# Sus scrofa CCT3 (T-complex protein 1 subunit gamma)

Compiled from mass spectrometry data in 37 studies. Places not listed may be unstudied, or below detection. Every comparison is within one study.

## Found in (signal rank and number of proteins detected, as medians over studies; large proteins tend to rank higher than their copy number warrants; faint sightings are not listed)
- pituitary gland [rank 93 of 6400 (1 study)]
- IPEC-J2 cells [rank 61 of 2000 (1 study)]
- IPEC-J2 cells (Sus scrofa with Salmonella enterica) [rank 69 of 2100 (1 study)]
- granulosa cells [rank 120 of 3700 (2 studies, 60 to 180)]
- peripheral blood mononuclear cells [rank 120 of 2800 (1 study)]
- sperm [rank 120 of 1500 (2 studies, 91 to 150)]
- left atrium [rank 240 of 5200 (1 study)]
- left ventricle [rank 240 of 5000 (1 study)]
- cerebral cortex [rank 230 of 4600 (1 study)]
- caudate nucleus [rank 240 of 5100 (1 study)]
- endometrium [rank 250 of 5100 (1 study)]
- anterior pituitary cells [rank 290 of 6400 (1 study)]
- breast [rank 180 of 2200 (1 study)]
- right atrium [rank 280 of 5200 (1 study)]
- airway leukocytes [rank 200 of 2400 (1 study)]
- jejunum (Sus scrofa domesticus with Porcine epidemic diarrhea virus) [rank 150 of 1300 (1 study)]
- oocytes [rank 180 of 1700 (1 study)]
- right ventricle [rank 320 of 5000 (1 study)]
- kidney [rank 270 of 3300 (1 study)]
- sperm [rank 210 of 1700 (1 study)]
- jejunum [rank 180 of 1300 (1 study)]
- duodenum [rank 310 of 3500 (1 study)]
- lung upper lobe [rank 300 of 2900 (1 study)]
- lung lower lobe [rank 330 of 3200 (1 study)]
- lung [rank 390 of 4200 (2 studies, 260 to 510)]
- liver [rank 370 of 3700 (2 studies, 300 to 430)]
- longissimus dorsi muscle [rank 430 of 5100 (1 study)]
- jejunum [rank 380 of 3500 (1 study)]
- ileum [rank 440 of 3300 (1 study)]
- stomach pylorus [rank 460 of 3000 (1 study)]
- cecum [rank 500 of 3500 (1 study)]
- fermented sausage (Sus scrofa with Lactococcus lactis) [rank 410 of 1900 (1 study)]
- distal colon [rank 560 of 3200 (1 study)]
- artery [rank 460 of 2100 (1 study)]
- proximal colon [rank 600 of 3500 (1 study)]
- lung [rank 700 of 4600 (1 study)]
- pancreas [rank 860 of 6500 (2 studies, 290 to 1400)]
- stomach fundus [rank 540 of 2400 (1 study)]
- skeletal muscle [rank 500 of 1900 (2 studies, 420 to 570)]
- heart [rank 580 of 2400 (1 study)]
- pancreatic ductal organoids [rank 1200 of 8300 (1 study)]
- heart left ventricle [rank 630 of 2400 (2 studies, 450 to 810)]
- glomerulus [rank 550 of 1400 (1 study)]
- articular cartilage [rank 340 of 520 (1 study)]

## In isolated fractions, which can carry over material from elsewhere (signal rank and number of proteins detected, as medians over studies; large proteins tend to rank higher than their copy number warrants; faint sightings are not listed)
- liver, microsomes [rank 94 of 1600 (1 study)]
- liver, microsomes [rank 170 of 1800 (1 study)]
- kidney, cytosol [rank 210 of 1600 (1 study)]
- liver, cytosol [rank 360 of 1300 (1 study)]
- artery, decellularized extracellular matrix [rank 540 of 2400 (1 study)]

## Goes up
- postnatal day 7 vs adult, in liver microsomes of Göttingen minipigs: 3× (n=4)
- postnatal day 3 vs adult, in liver microsomes of Göttingen minipigs: 8.8× (n=4)
- postnatal day 1 vs adult, in liver microsomes of Göttingen minipigs: 8.5× (n=4)
- gestational day 108 vs adult, in liver microsomes of Göttingen minipigs: 6.3× (n=4)